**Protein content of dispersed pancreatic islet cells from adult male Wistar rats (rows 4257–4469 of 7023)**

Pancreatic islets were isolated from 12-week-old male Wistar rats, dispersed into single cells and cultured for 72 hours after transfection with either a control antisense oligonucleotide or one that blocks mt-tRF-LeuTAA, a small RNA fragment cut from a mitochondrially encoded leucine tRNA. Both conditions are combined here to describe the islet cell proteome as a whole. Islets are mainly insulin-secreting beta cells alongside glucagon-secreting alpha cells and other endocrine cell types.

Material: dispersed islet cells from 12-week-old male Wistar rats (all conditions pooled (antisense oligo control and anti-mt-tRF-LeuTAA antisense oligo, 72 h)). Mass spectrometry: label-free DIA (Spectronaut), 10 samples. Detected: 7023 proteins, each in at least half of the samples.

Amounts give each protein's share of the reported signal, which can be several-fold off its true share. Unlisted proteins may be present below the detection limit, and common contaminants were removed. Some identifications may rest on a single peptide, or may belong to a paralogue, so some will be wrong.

rank	symbol	description	amount (ppm)
4257	Shoc2	Leucine-rich repeat protein SHOC-2	12
4258	LOC100910678	Coiled-coil domain-containing protein 72	12
4259	Lsm2	U6 snRNA-associated Sm-like protein LSm2	12
4260	Mrps18b	28S ribosomal protein S18-2, mitochondrial	12
4261	Irs2	Insulin receptor substrate 2	12
4262	Akr1c12	Aldo-keto reductase family 1, member C12	12
4263	Ralbp1	RalA-binding protein 1	12
4264	Commd8	COMM domain containing 8 (Predicted), isoform CRA_a	12
4265	Ftsj3	pre-rRNA 2'-O-ribose RNA methyltransferase FTSJ3	12
4266	Paxx	PAXX, non-homologous end joining factor	12
4267	Crtc1	CREB-regulated transcription coactivator 1	12
4268	Ints14	Integrator complex subunit 14	12
4269	Baiap2	BAR/IMD domain-containing adapter protein 2	12
4270	Ttc7a	Tetratricopeptide repeat domain 7A	12
4271	Mto1	Protein MTO1 homolog, mitochondrial	12
4272	Akt1	RAC-alpha serine/threonine-protein kinase	12
4273	Ciao2a	Cytosolic iron-sulfur assembly component 2A	12
4274	Wdr36	WD repeat domain 36	12
4275	Hsd17b8	(3R)-3-hydroxyacyl-CoA dehydrogenase	12
4276	Plin3	Perilipin	12
4277	Tmem245	Transmembrane protein 245	12
4278	Itgb8	Integrin beta	12
4279	Tk2	Thymidine kinase 2	12
4280	Tdrd7	Tudor domain-containing protein 7	12
4281	Pisd	Phosphatidylserine decarboxylase proenzyme, mitochondrial	12
4282	Zbtb20	Zinc finger and BTB domain containing 20 (Predicted), isoform CRA_c	12
4283	Ints2	Integrator complex subunit 2	12
4284	Zc3h7a	Zinc finger CCCH type-containing 7 A	12
4285	Pum1	Pumilio RNA-binding family member 1	12
4286	Tubgcp2	Gamma-tubulin complex component	12
4287	Arl6ip1	ADP-ribosylation factor-like 6 interacting protein 1	12
4288	Yif1b	Protein YIF1B	12
4289	Dpt	Dermatopontin	12
4290	Tomm5	RCG54790, isoform CRA_c	12
4291	Ifih1	RNA helicase	12
4292	LOC100911361	Heterogeneous nuclear ribonucleoprotein A3-like	12
4293	Fbxw17	F-box and WD-40 domain protein 17	12
4294	Fer	Tyrosine-protein kinase Fer	12
4295	Smurf1	E3 ubiquitin-protein ligase	12
4296	Commd5	COMM domain-containing protein 5	12
4297	Hsbp1	Heat shock factor-binding protein 1	12
4298	Ccdc167	Coiled-coil domain-containing protein 167	12
4299	Lysmd3	LysM and putative peptidoglycan-binding domain-containing protein 3	12
4300	Rassf3	Ras association (RalGDS/AF-6) domain family 3 (Predicted)	12
4301	Celf1	CUGBP Elav-like family member 1	12
4302	Rab23	RAB23, member RAS oncogene family	11
4303	Rhpn2	Rhophilin, Rho GTPase binding protein 2 (Predicted)	11
4304	Tsc22d4	TSC22 domain family protein 4	11
4305	Ecd	Ecdysoneless cell cycle regulator	11
4306	Banp	Protein BANP	11
4307	Alg8	Alpha-1,3-glucosyltransferase	11
4308	Tmc5	Transmembrane channel-like protein 5	11
4309	Mrrf	Ribosome-recycling factor, mitochondrial	11
4310	Mpp2	MAGUK p55 subfamily member 2	11
4311	Mcm5	DNA helicase	11
4312	Rnf14	RBR-type E3 ubiquitin transferase	11
4313	Clcn7	H(+)/Cl(-) exchange transporter 7	11
4314	Ints4	Integrator complex subunit 4	11
4315	Tmcc3	Transmembrane and coiled-coil domain family 3	11
4316	Emc6	ER membrane protein complex subunit 6	11
4317	Rhot2	Mitochondrial Rho GTPase 2	11
4318	Vps54	Vacuolar protein sorting-associated protein 54	11
4319	Upp1	Uridine phosphorylase	11
4320	Lrch1	Leucine-rich repeats and calponin homology domain-containing 1	11
4321	Mrpl49	39S ribosomal protein L49, mitochondrial	11
4322	Chtopl1	Chromatin target of PRMT1-like 1	11
4323	Yy1	Transcription factor YY1	11
4324	Abcg1	ATP-binding cassette subfamily G member 1	11
4325	Hap1	Huntingtin-associated protein 1	11
4326	Fry	FRY microtubule-binding protein	11
4327	Mgst3	Microsomal glutathione S-transferase 3	11
4328	Uba7	E1 ubiquitin-activating enzyme	11
4329	Mink1	Misshapen-like kinase 1	11
4330	Srxn1	Sulfiredoxin	11
4331	Cnot11	CCR4-NOT transcription complex subunit 11	11
4332	Bag3	BAG cochaperone 3	11
4333	Rtf1	Rtf1, Paf1/RNA polymerase II complex component, homolog (S. cerevisiae)	11
4334	Rapgef1	Rap guanine nucleotide exchange factor 1	11
4335	Snx15	Sorting nexin-15	11
4336	Tsen34	tRNA-splicing endonuclease subunit Sen34	11
4337	Fn3k	Protein-ribulosamine 3-kinase	11
4338	Wdr6	tRNA (34-2'-O)-methyltransferase regulator WDR6	11
4339	Oxr1	Oxidation resistance protein 1	11
4340	Tnrc6b	Trinucleotide repeat-containing adaptor 6B	11
4341	Morf4l2	Mortality factor 4-like protein 2	11
4342	Nhp2	Ribonucloprotein	11
4343	Tnik	TRAF2 and NCK-interacting kinase	11
4344	Chd2	DNA helicase	11
4345	Tbc1d5	TBC1 domain family, member 5	11
4346	Smpd4	Sphingomyelin phosphodiesterase 4	11
4347	P3h1	Prolyl 3-hydroxylase 1	11
4348	Kmt2d	[Histone H3]-lysine(4) N-trimethyltransferase	11
4349	Dync1i1	Cytoplasmic dynein 1 intermediate chain 1	11
4350	Ppp1r8	Protein phosphatase 1, regulatory (Inhibitor) subunit 8	11
4351	Rcl1	RNA 3'-terminal phosphate cyclase-like protein	11
4352	Gnptab	N-acetylglucosamine-1-phosphate transferase subunits alpha and beta	11
4353	Pdcl3	Phosducin-like protein 3	11
4354	Fibp	FGF1 intracellular-binding protein	11
4355	Dapk3	Death-associated protein kinase 3	11
4356	Washc3	Coiled-coil domain-containing protein 53	11
4357	Dph6	Diphthine--ammonia ligase	11
4358	Trappc6b	Trafficking protein particle complex 6B	11
4359	Dnajc21	DnaJ heat shock protein family (Hsp40) member C21	11
4360	Plcxd3	Phosphatidylinositol-specific phospholipase C, X domain-containing 3	11
4361	Col4a1	Collagen type IV alpha 1 chain	11
4362	Mapkapk3	MAP kinase-activated protein kinase 3	11
4363	Arf6	ADP-ribosylation factor 6	11
4364	Dimt1	rRNA adenine N(6)-methyltransferase	11
4365	LOC100912534	DNA-directed RNA polymerases I, II, and III subunit RPABC3	11
4366	Ppfia3	Liprin-alpha-3	11
4367	Arhgap26	Rho GTPase-activating protein 26	11
4368	Exoc6	Exocyst complex component 6	11
4369	Phkb	Phosphorylase b kinase regulatory subunit	11
4370	Vps41	Vacuolar protein sorting-associated protein 41 homolog	11
4371	Vma12	Vacuolar ATPase assembly protein VMA12	11
4372	Mrps24	Mitochondrial ribosomal protein S24	11
4373	Rnf130	E3 ubiquitin-protein ligase RNF130	11
4374	Tut7	Terminal uridylyl transferase 7	11
4375	Uxs1	UDP-glucuronic acid decarboxylase 1	11
4376	Pdp2	[Pyruvate dehydrogenase [acetyl-transferring]]-phosphatase 2, mitochondrial	11
4377	F5	Coagulation factor V	11
4378	Zfyve16	Zinc finger FYVE-type-containing 16	11
4379	Cldnd1	Claudin domain containing 1, isoform CRA_b	11
4380	Ssr2	Translocon-associated protein subunit beta	11
4381	Mtif3	LOC684274 protein	11
4382	Slc4a1ap	Solute carrier family 4 member 1 adaptor protein	11
4383	Timm29	Translocase of inner mitochondrial membrane 29	11
4384	Crtapl1	Cartilage-associated protein-like 1	11
4385	Timm22	Mitochondrial import inner membrane translocase subunit Tim22	11
4386	Srbd1	S1 RNA-binding domain 1	11
4387	Myof	Myoferlin	11
4388	Usp34	Ubiquitinyl hydrolase 1	11
4389	Gba2	Non-lysosomal glucosylceramidase	11
4390	Pros1	Vitamin K-dependent protein S	11
4391	Wls	Protein wntless homolog	11
4392	Ripk1	Receptor (TNFRSF)-interacting serine-threonine kinase 1 (Predicted)	11
4393	Dock4	Dedicator of cytokinesis 4	11
4394	Eif4enif1	Eukaryotic translation initiation factor 4E nuclear import factor 1	11
4395	Eif2ak4	eIF-2-alpha kinase GCN2	11
4396	Nova1	RNA-binding protein Nova-1	11
4397	Gtpbp3	5-taurinomethyluridine-[tRNA] synthase subunit GTPB3, mitochondrial	11
4398	Atp2b3	Plasma membrane calcium-transporting ATPase 3	11
4399	Tbc1d9	TBC1 domain family member 9	11
4400	Gtf2e1	Transcription initiation factor IIE subunit alpha	11
4401	Dpagt1	GlcNAc-1-P transferase	11
4402	LOC100910755	RUN and FYVE domain-containing protein 2-like	11
4403	Grb7	Growth factor receptor-bound protein 7	11
4404	Erlin1	ER lipid raft-associated 1	11
4405	Smcr8	SMCR8-C9orf72 complex subunit	11
4406	Ift22	Intraflagellar transport protein 22 homolog	11
4407	Sst	Somatostatin	11
4408	Acot7	Cytosolic acyl coenzyme A thioester hydrolase	11
4409	Tmtc4	Dolichyl-phosphate-mannose--protein mannosyltransferase	11
4410	Kifap3	Kinesin-associated protein 3	11
4411	Hbe2	Epsilon 2 globin	11
4412	Nell1	Protein kinase C-binding protein NELL1	11
4413	Ccdc134	Coiled-coil domain-containing protein 134	11
4414	Zfp598	RING-type E3 ubiquitin transferase	11
4415	Larp4	HTH La-type RNA-binding domain-containing protein	11
4416	Rabac1	Prenylated Rab acceptor protein 1	11
4417	Xylt1	Xylosyltransferase 1	11
4418	Cnih4	Cornichon family AMPA receptor auxiliary protein 4	11
4419	Gulo	L-gulonolactone oxidase	11
4420	Sigirr	Single Ig IL-1-related receptor	11
4421	Arhgdib	Rho GDP dissociation inhibitor beta	11
4422	Qrsl1	Glutamyl-tRNA(Gln) amidotransferase subunit A, mitochondrial	11
4423	Zc3h18	Zinc finger CCCH domain-containing protein 18	11
4424	Rnf7	Ring finger protein 7	11
4425	AABR07026291.1	Ac1288	11
4426	Pmm1	Phosphomannomutase	11
4427	Bag1	BAG family molecular chaperone regulator 1	11
4428	Mrvi1	MRV integration site 1 homolog (Mouse) (Predicted), isoform CRA_b	11
4429	Prps1	Ribose-phosphate pyrophosphokinase 1	11
4430	Tmem132a	Transmembrane protein 132A	11
4431	Tmem63b	Transmembrane protein 63B	11
4432	Reep6	Receptor expression-enhancing protein 6	10
4433	Plcl2	Phosphoinositide phospholipase C	10
4434	Dhfr	Dihydrofolate reductase	10
4435	Sort1	Sortilin	10
4436	Chac2	Putative glutathione-specific gamma-glutamylcyclotransferase 2	10
4437	Rbm45	RNA-binding protein 45	10
4438	Tango2	Transport and golgi organization 2 homolog	10
4439	Uck1	Uridine-cytidine kinase	10
4440	Guf1	Translation factor GUF1, mitochondrial	10
4441	Kdm4b	[Histone H3]-trimethyl-L-lysine(9) demethylase	10
4442	Rbx1	E3 ubiquitin-protein ligase RBX1	10
4443	Ppic	Peptidyl-prolyl cis-trans isomerase	10
4444	Ubqln4	Ubiquilin 4	10
4445	Gtf2e2	Transcription initiation factor IIE subunit beta	10
4446	Phax	Phosphorylated adapter RNA export protein	10
4447	Terf2ip	Telomeric repeat-binding factor 2-interacting protein 1	10
4448	Slc38a2	Sodium-coupled neutral amino acid symporter 2	10
4449	Chd8	Chromodomain-helicase-DNA-binding protein 8	10
4450	Mgat5	Alpha-1,6-mannosylglycoprotein 6-beta-N-acetylglucosaminyltransferase A	10
4451	Pank4	4'-phosphopantetheine phosphatase	10
4452	Sigmar1	Sigma non-opioid intracellular receptor 1	10
4453	Ogfod3	2-oxoglutarate and iron-dependent oxygenase domain-containing protein 3	10
4454	Necap2	Adaptin ear-binding coat-associated protein 2	10
4455	Vps26c	Down syndrome critical region gene 3 (Predicted), isoform CRA_c	10
4456	Lrp11	LDL receptor-related protein 11	10
4457	Pde6d	Retinal rod rhodopsin-sensitive cGMP 3',5'-cyclic phosphodiesterase subunit delta	10
4458	Sdf2	Stromal cell derived factor 2 (Predicted), isoform CRA_b	10
4459	Degs1	Sphingolipid delta(4)-desaturase DES1	10
4460	Rgs7	Regulator of G-protein signaling 7	10
4461	Abcb1	ATP-dependent translocase ABCB1	10
4462	Urgcp	RCG35712, isoform CRA_e	10
4463	Acp6	Acid phosphatase 6, lysophosphatidic	10
4464	Rbm22	Pre-mRNA-splicing factor RBM22	10
4465	Cnot10	CCR4-NOT transcription complex subunit 10	10
4466	Mettl27	Methyltransferase-like 27	10
4467	Mrpl27	Mitochondrial ribosomal protein L27	10
4468	Sdc2	Syndecan-2	10
4469	Desi1	Desumoylating isopeptidase 1	10